Cricetulus griseus Succinate dehydrogenase [ubiquinone] flavoprotein subunit, mitochondrial (I79_022646)

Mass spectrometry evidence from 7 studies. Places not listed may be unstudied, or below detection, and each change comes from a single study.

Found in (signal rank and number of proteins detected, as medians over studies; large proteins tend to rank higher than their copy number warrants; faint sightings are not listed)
CHO-K1GS cells [no. 77 of 4700 (1 study)]
CHO-K1 cells [no. 160 of 3000 (5 studies, 65 to 450)]
CHO cells [no. 180 of 1100 (1 study)]

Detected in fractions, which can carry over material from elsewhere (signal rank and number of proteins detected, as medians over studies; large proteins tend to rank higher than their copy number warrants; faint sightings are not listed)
CHO cells, subcellular fractions pooled [no. 100 of 4600 (1 study)]